Wdcp, WD repeat and coiled-coil-containing protein, Rattus norvegicus [A0A8I6A4H8]

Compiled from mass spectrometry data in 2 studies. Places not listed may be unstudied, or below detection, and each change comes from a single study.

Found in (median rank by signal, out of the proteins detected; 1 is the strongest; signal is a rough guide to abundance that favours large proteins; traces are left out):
• bone marrow mesenchymal stromal cells  no. 3700 of 7300 (1 study)
• INS-1E cells  no. 4500 of 10000 (1 study)

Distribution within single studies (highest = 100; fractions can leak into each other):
• fractions of INS-1E cells: cytoplasm 100, whole 38, nucleus 26

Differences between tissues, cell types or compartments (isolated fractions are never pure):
• cytoplasm vs total lysate [Rattus norvegicus INS-1E cells]: 2x higher (n=3)
• membrane fraction vs total lysate [Rattus norvegicus INS-1E cells]: quantified only in total (n=3)
• nucleus vs total lysate [Rattus norvegicus INS-1E cells]: 1.5x lower (n=3)